## Paralemmin-1 (palm1b), Danio rerio

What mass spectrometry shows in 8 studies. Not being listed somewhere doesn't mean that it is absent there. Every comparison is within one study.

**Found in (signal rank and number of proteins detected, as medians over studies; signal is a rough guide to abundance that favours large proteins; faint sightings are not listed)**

  ventricle; no. 470 of 5000 (1 study)
  atrium; no. 610 of 5300 (1 study)
  tectum and habenula; no. 340 of 720 (1 study)
  telencephalon; no. 350 of 700 (1 study)
  heart; no. 580 of 1200 (1 study)
  larval trunk; no. 1500 of 5700 (1 study)
  PAC2 cells; no. 1900 of 6400 (1 study)
  eye; no. 1400 of 2700 (1 study)
  endothelial cells; no. 1200 of 2000 (1 study)

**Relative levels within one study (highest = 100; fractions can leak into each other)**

  fractions of heart ventricle: decellularized extracellular matrix 100, half-decellularized extracellular matrix 78

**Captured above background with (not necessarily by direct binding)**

  fully decellularized vs native whole ventricles [ventricles of adult zebrafish hearts]: quantified only in fully decellularized (n=3)
  half-decellularized vs native whole ventricles [ventricles of adult zebrafish hearts]: quantified only in half decellularized (n=3)